Title: Eggerthella lenta cultures in arginine-supplemented CHG medium: acidic metabolites at 48 h versus 6 h

Eggerthella lenta is an anaerobic gut actinobacterium that can use arginine as an energy source. It was grown anaerobically in CHG medium, which is brain heart infusion with added sugars, cysteine, vitamin K, hematin, vitamins and minerals, plus extra L-arginine. Whole cultures, cells and medium together, were sampled at 6 h and 48 h and analysed by C18 LC-MS in negative mode.

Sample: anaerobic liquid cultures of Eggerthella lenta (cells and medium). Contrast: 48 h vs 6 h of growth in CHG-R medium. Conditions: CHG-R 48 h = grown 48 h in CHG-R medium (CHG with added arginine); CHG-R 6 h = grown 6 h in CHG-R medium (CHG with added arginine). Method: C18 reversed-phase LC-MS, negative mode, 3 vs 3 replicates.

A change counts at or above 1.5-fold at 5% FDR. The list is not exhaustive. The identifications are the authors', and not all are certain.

Of 57 compounds compared, 4 were higher and 6 lower in “CHG-R 48 h” than in “CHG-R 6 h”.

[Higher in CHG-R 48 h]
metabolite	factor
4-Hydroxyphenylacetic acid	3x
Nonadecanoic acid	2.2x
Eicosenoic acid	1.8x
Stearic acid	1.5x

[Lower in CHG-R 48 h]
molecule	factor
Ribothymidine	8.3x
Caproic acid	2.8x
3-Methyladipic acid	2.6x
Hydroxypropionic acid	1.7x
2-Hydroxyisobutyric acid	1.7x
Indoleacetic acid	1.6x

4-Hydroxyphenylacetic acid and several long-chain fatty acids increase over time. Ribothymidine falls most steeply.